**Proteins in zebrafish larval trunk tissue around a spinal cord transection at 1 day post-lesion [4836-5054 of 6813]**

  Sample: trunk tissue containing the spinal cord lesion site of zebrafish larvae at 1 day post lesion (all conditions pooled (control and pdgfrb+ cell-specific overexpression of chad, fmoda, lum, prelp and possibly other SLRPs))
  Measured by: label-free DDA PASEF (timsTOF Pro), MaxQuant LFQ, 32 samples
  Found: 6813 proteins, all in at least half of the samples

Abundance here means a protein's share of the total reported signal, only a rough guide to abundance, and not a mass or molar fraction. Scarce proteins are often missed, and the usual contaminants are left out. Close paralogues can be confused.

  dcaf13 (DDB1- and CUL4-associated factor 13) | 13 ppm
  slc25a14 (Slc25a14 protein) | 13 ppm
  trappc12 (Trafficking protein particle complex 12) | 13 ppm
  brd3b (Bromodomain-containing 3b) | 13 ppm
  LOC101884193 (Prenylcysteine oxidase 1-like) | 13 ppm
  serhl (Serine hydrolase-like protein) | 13 ppm
  mov10a (RNA helicase) | 13 ppm
  anapc7 (Anaphase-promoting complex subunit 7) | 13 ppm
  qki2 (Protein quaking-B) | 13 ppm
  abi3bpb (ABI family, member 3 (NESH)-binding protein b) | 13 ppm
  amdhd2 (N-acetylglucosamine-6-phosphate deacetylase) | 13 ppm
  adnpa (Activity-dependent neuroprotective protein a) | 13 ppm
  ppp2ca (Serine/threonine-protein phosphatase) | 13 ppm
  gtf2e2 (Transcription initiation factor IIE subunit beta) | 13 ppm
  sars2 (Seryl-tRNA synthetase) | 13 ppm
  ctbs (Chitobiase, di-N-acetyl-) | 13 ppm
  pdf (Peptide deformylase) | 13 ppm
  xpo5 | 13 ppm
  atp8b1 (Phospholipid-transporting ATPase) | 13 ppm
  nubp2 (Cytosolic Fe-S cluster assembly factor nubp2) | 13 ppm
  CABZ01108997.2 (Thioredoxin-related transmembrane protein 3b) | 13 ppm
  tango2 (Transport and golgi organization 2 homolog (Drosophila)) | 13 ppm
  zgc:77375 (Haloacid dehalogenase-like hydrolase domain-containing 5) | 13 ppm
  gnsa (N-acetylglucosamine-6-sulfatase) | 13 ppm
  mxra5a (Matrix-remodelling-associated 5a) | 13 ppm
  ddr1 (Discoidin domain receptor tyrosine kinase 1) | 13 ppm
  cnmd (Leukocyte cell-derived chemotaxin 1) | 13 ppm
  fam96b (Cytosolic iron-sulfur assembly component 2B) | 13 ppm
  sumf2 (Sulfatase-modifying factor 2) | 13 ppm
  si:zfos-588f8.1 (Si:zfos-588f8.1) | 13 ppm
  CR753886.1 (AIG1-type G domain-containing protein) | 13 ppm
  ypel5 (Protein yippee-like) | 13 ppm
  nit1 (Nitrilase 1) | 13 ppm
  strip1 (Striatin-interacting protein 1 homolog) | 13 ppm
  magi1b (Membrane-associated guanylate kinase, WW and PDZ domain-containing 1b) | 13 ppm
  smpdl3b (Sphingomyelin phosphodiesterase acid-like 3B) | 13 ppm
  mef2d (Myocyte enhancer factor 2cb) | 13 ppm
  mt-nd2 (NADH-ubiquinone oxidoreductase chain 2) | 13 ppm
  atp5ia (ATP synthase subunit e, mitochondrial) | 13 ppm
  psme1 (Proteasome activator subunit 1) | 13 ppm
  si:dkey-60b12.1 (RING-type E3 ubiquitin transferase) | 13 ppm
  trpv4 (Transient receptor potential cation channel, subfamily V, member 4) | 13 ppm
  ccdc93 (Coiled-coil domain-containing protein 93) | 13 ppm
  plcg1 (Phosphoinositide phospholipase C) | 13 ppm
  mlst8 (Target of rapamycin complex subunit lst8) | 13 ppm
  tmlhe (Epsilon-trimethyllysine 2-oxoglutarate dioxygenase) | 13 ppm
  d2hgdh (D-2-hydroxyglutarate dehydrogenase, mitochondrial) | 13 ppm
  elp2 (Elongator complex protein 2) | 13 ppm
  tmem209 (Transmembrane protein 209) | 13 ppm
  rgn (Regucalcin) | 13 ppm
  si:ch211-212k18.4 (Si:ch211-212k18.4) | 13 ppm
  zgc:171566 (Folate gamma-glutamyl hydrolase) | 13 ppm
  plxna3 (Plexin A3) | 13 ppm
  agfg1a (ArfGAP with FG repeats 1a) | 13 ppm
  ipo8 (Importin-8) | 13 ppm
  si:ch73-173p19.1 (Si:ch73-173p19.1) | 13 ppm
  hira (Protein HIRA) | 13 ppm
  tmem256 (Transmembrane protein 256) | 13 ppm
  atp2b2 (Calcium-transporting ATPase) | 13 ppm
  si:ch73-91k6.2 (Alpha-1,6-mannosyl-glycoprotein 2-beta-N-acetylglucosaminyltransferase) | 13 ppm
  map2k4b (MAP kinase kinase 4B) | 13 ppm
  znf598 (E3 ubiquitin-protein ligase ZNF598) | 13 ppm
  mthfr (Methylenetetrahydrofolate reductase) | 13 ppm
  namptb (Nicotinamide phosphoribosyltransferase) | 13 ppm
  eea1 (Early endosome antigen 1) | 13 ppm
  kif5ab (Kinesin-like protein) | 13 ppm
  imp4 (IMP U3 small nucleolar ribonucleoprotein 4) | 13 ppm
  itgb5 (Integrin beta) | 13 ppm
  gpat3 (Glycerol-3-phosphate acyltransferase 3) | 13 ppm
  nfyba (CAAT box DNA-binding protein subunit B) | 13 ppm
  pvrl2l (PVR cell adhesion molecule-related 2-like) | 13 ppm
  acbd3 (Acyl-Coenzyme A-binding domain-containing 3) | 13 ppm
  LOC560371 (Uncharacterized protein) | 13 ppm
  vmo1b (Vitelline membrane outer layer 1 homolog b) | 13 ppm
  arih2 (RBR-type E3 ubiquitin transferase) | 13 ppm
  farp2 (FERM, RhoGEF and pleckstrin domain protein 2) | 13 ppm
  wu:fc38h03 | 13 ppm
  med17 (Mediator of RNA polymerase II transcription subunit 17) | 13 ppm
  chd1l (Chromodomain-helicase-DNA-binding protein 1-like) | 13 ppm
  dph5 (Diphthine methyl ester synthase) | 13 ppm
  vangl2 (Vang-like protein 2) | 13 ppm
  parp12a (Poly (ADP-ribose) polymerase family, member 12a) | 13 ppm
  stambpa (STAM-binding protein-like A) | 13 ppm
  scamp2 (Secretory carrier-associated membrane protein) | 13 ppm
  srsf5b (Serine and arginine-rich-splicing factor 5b) | 13 ppm
  upf2 (Uncharacterized protein) | 13 ppm
  pym1 (Partner of Y14 and mago) | 13 ppm
  dtd1 (D-aminoacyl-tRNA deacylase 1) | 13 ppm
  vcpip1 (Ubiquitinyl hydrolase 1) | 13 ppm
  si:dkeyp-77h1.4 (Si:dkeyp-77h1.4) | 13 ppm
  kidins220a (Kinase D-interacting substrate 220a) | 13 ppm
  hnrnph3 (Heterogeneous nuclear ribonucleoprotein H3 (2H9)) | 13 ppm
  trnau1apl (tRNA selenocysteine 1-associated protein 1-like) | 13 ppm
  pvalb6 (Parvalbumin 6) | 13 ppm
  mapkap1 (Mitogen-activated protein kinase 2-associated protein 1) | 13 ppm
  mbd1b (Methyl-CpG-binding domain protein 1b) | 13 ppm
  itga6a (Integrin, alpha 6a) | 13 ppm
  sat2b (Spermidine/spermine N1-acetyltransferase family member 2b) | 13 ppm
  pars2 (Prolyl-tRNA synthetase) | 13 ppm
  ids (Iduronate 2-sulfatase) | 13 ppm
  akt1s1 (AKT1 substrate 1 (proline-rich)) | 13 ppm
  ehbp1l1a (EH domain-binding protein 1-like 1a) | 13 ppm
  ubr7 (Ubiquitin protein ligase E3 component n-recognin 7) | 13 ppm
  pafah1b2 (Platelet-activating factor acetylhydrolase 1b, catalytic subunit 2) | 13 ppm
  eef1akmt2 (EEF1A lysine methyltransferase 2) | 13 ppm
  tab1 (TGF-beta-activated kinase 1/MAP3K7-binding protein 1) | 13 ppm
  mfap4 (Microfibril-associated protein 4) | 13 ppm
  tgfb3 (Transforming growth factor beta) | 13 ppm
  chp1 (Calcineurin-like EF-hand protein 1) | 13 ppm
  gnl2 (Nucleolar GTP-binding protein 2) | 13 ppm
  pla2g4f.1 (Phospholipase A2) | 13 ppm
  glb1 (Beta-galactosidase) | 13 ppm
  hdac3 (Histone deacetylase 3) | 13 ppm
  npr3 (Natriuretic peptide receptor 3) | 13 ppm
  meis2a (Meis homeobox 2a) | 13 ppm
  atp5s (ATP synthase subunit s, mitochondrial) | 12 ppm
  wwtr1 (WW domain-containing transcription regulator 1) | 12 ppm
  acap2 (ArfGAP with coiled-coil, ankyrin repeat and PH domains 2) | 12 ppm
  fam160b1 (Family with sequence similarity 160 member B1) | 12 ppm
  foxred1 (FAD-dependent oxidoreductase domain-containing 1) | 12 ppm
  golim4a (Uncharacterized protein) | 12 ppm
  cbl (E3 ubiquitin-protein ligase CBL) | 12 ppm
  si:dkey-112g5.12 (Si:dkey-33c12.12) | 12 ppm
  dbr1 (Lariat debranching enzyme) | 12 ppm
  ptk2ab (Non-specific protein-tyrosine kinase) | 12 ppm
  si:dkey-222f2.1 (Si:dkey-222f2.1) | 12 ppm
  hyal2b (Hyaluronidase) | 12 ppm
  c2cd2 (C2 calcium-dependent domain-containing 2) | 12 ppm
  ube4a (Ubiquitination factor E4A (UFD2 homolog, yeast)) | 12 ppm
  alas1 (5-aminolevulinate synthase) | 12 ppm
  frem1b (Fras1-related extracellular matrix 1b) | 12 ppm
  cd248b (CD248 molecule, endosialin b) | 12 ppm
  tbc1d9b (TBC1 domain family, member 9 (with GRAM domain)) | 12 ppm
  fxn (Frataxin intermediate form) | 12 ppm
  ugt5b2 (UDP glucuronosyltransferase 5 family, polypeptide B2) | 12 ppm
  znf638 (Si:ch211-212k18.4) | 12 ppm
  cox15 (Cytochrome c oxidase assembly homolog 15 (yeast)) | 12 ppm
  trmt1l (TRMT1-like protein) | 12 ppm
  yeats4 (YEATS domain-containing 4) | 12 ppm
  fryl (Furry homolog,-like) | 12 ppm
  ndufaf3 (NADH dehydrogenase [ubiquinone] 1 alpha subcomplex assembly factor 3) | 12 ppm
  dus3l (tRNA-dihydrouridine(47) synthase) | 12 ppm
  coro1b (Coronin) | 12 ppm
  si:dkey-159n16.2 (Si:dkey-159n16.2) | 12 ppm
  utp3 (UTP3 small subunit processome component) | 12 ppm
  tigara (Probable fructose-2,6-bisphosphatase TIGAR A) | 12 ppm
  cnksr1 (Connector enhancer of kinase suppressor of Ras 1) | 12 ppm
  im:7148473 (Uncharacterized protein LOC767645) | 12 ppm
  ldb1b (LIM domain-binding protein 1-A) | 12 ppm
  emsy (BRCA2-interacting transcriptional repressor EMSY) | 12 ppm
  apaf1 (Apoptotic protease-activating factor 1) | 12 ppm
  zfr2 (Zinc finger RNA-binding protein 2) | 12 ppm
  pspc1 (Paraspeckle component 1) | 12 ppm
  si:dkey-261h17.1 (Si:dkey-261h17.1) | 12 ppm
  mios (GATOR2 complex protein MIOS) | 12 ppm
  CR318593.1 | 12 ppm
  mphosph6 (M-phase phosphoprotein 6) | 12 ppm
  bsdc1 (BSD domain-containing protein 1) | 12 ppm
  btaf1 (BTAF1 RNA polymerase II, B-TFIID transcription factor-associated) | 12 ppm
  p4ha1b (Procollagen-proline 4-dioxygenase) | 12 ppm
  rb1cc1 (RB1-inducible coiled-coil 1) | 12 ppm
  eefsec (Eukaryotic elongation factor, selenocysteine-tRNA-specific) | 12 ppm
  glmna (Glomulin, FKBP-associated protein a) | 12 ppm
  cdc42bpaa (Non-specific serine/threonine protein kinase) | 12 ppm
  waslb (WASP-like actin nucleation-promoting factor b) | 12 ppm
  si:dkey-149j18.1 (Signal-induced proliferation-associated 1-like 3) | 12 ppm
  cybb (Cytochrome b-245, beta polypeptide (chronic granulomatous disease)) | 12 ppm
  ctu2 (Cytoplasmic tRNA 2-thiolation protein 2) | 12 ppm
  pik3r4 (Non-specific serine/threonine protein kinase) | 12 ppm
  zgc:101783 (Zgc:101783) | 12 ppm
  mkl1b (Myocardin-related transcription factor Ab) | 12 ppm
  selenow (Selenoprotein W) | 12 ppm
  fnbp4 (Formin-binding protein 4) | 12 ppm
  rimklb (Beta-citrylglutamate synthase B) | 12 ppm
  rps6kb1a (Ribosomal protein S6 kinase) | 12 ppm
  ivns1abpa (Influenza virus NS1A-binding protein homolog A) | 12 ppm
  fbxo44.1 (F-box protein 44) | 12 ppm
  lmod3 (Leiomodin-3) | 12 ppm
  snf8 (Vacuolar-sorting protein SNF8) | 12 ppm
  zgc:158868 | 12 ppm
  sbds (Ribosome maturation protein SBDS) | 12 ppm
  ints5 (Integrator complex subunit 5) | 12 ppm
  pcmtl (L-isoaspartyl protein carboxyl methyltransferase,-like) | 12 ppm
  trim16 (Tripartite motif-containing 16) | 12 ppm
  cnot3a (CCR4-NOT transcription complex, subunit 3a) | 12 ppm
  upp1 (Uridine phosphorylase) | 12 ppm
  hic2 (Hypermethylated in cancer 2 protein) | 12 ppm
  reck (Reversion-inducing cysteine-rich protein with Kazal motifs) | 12 ppm
  ranbp10 (Ran-binding protein 10) | 12 ppm
  cog2 (Component of oligomeric Golgi complex 2) | 12 ppm
  smyd3 (SET and MYND domain-containing 3) | 12 ppm
  casc4 (Golgi membrane protein 2) | 12 ppm
  mttp (Microsomal triglyceride transfer protein large subunit) | 12 ppm
  zgc:103508 | 12 ppm
  nudt22 (Nudix (nucleoside diphosphate-linked moiety X)-type motif 22) | 12 ppm
  noc3l (Nucleolar complex protein 3 homolog) | 12 ppm
  znf131 (Zinc finger protein 131) | 12 ppm
  A0A2R8QF30 (Uncharacterized protein) | 12 ppm
  c17h14orf159 (D-glutamate cyclase) | 12 ppm
  ndufaf7 (Protein arginine methyltransferase NDUFAF7, mitochondrial) | 12 ppm
  ppp1r2 (Protein phosphatase 1, regulatory (inhibitor) subunit 2) | 12 ppm
  zgc:110046 (Translocase of inner mitochondrial membrane 29) | 12 ppm
  bud31 (Protein BUD31 homolog) | 12 ppm
  lrrfip1a (Leucine-rich repeat (in FLII)-interacting protein 1a) | 12 ppm
  paip1 (Poly(A)-binding protein-interacting protein 1) | 12 ppm
  myo5ab (Myosin VAb) | 12 ppm
  slc27a2a (Solute carrier family 27 member 2a) | 12 ppm
  zfyve1 (Zinc finger, FYVE domain-containing 1) | 12 ppm
  gkup (Glucuronokinase with putative uridyl pyrophosphorylase) | 12 ppm
  zgc:154075 | 12 ppm
  uckl1b (Uridine-cytidine kinase) | 12 ppm
  tns3.2 (Tensin 3, tandem duplicate 2) | 12 ppm
  snx27a (Sorting nexin 27a) | 12 ppm
  commd1 (COMM domain-containing protein 1) | 12 ppm
  gtdc1 (tRNA-queuosine alpha-mannosyltransferase) | 12 ppm
  sbf1 (SET-binding factor 1) | 12 ppm
  ripk1l (Receptor (TNFRSF)-interacting serine-threonine kinase 1,-like) | 12 ppm
  sorbs1 (Sorbin and SH3 domain-containing 1) | 12 ppm
  si:dkey-117n7.2 (Si:dkey-117n7.2) | 12 ppm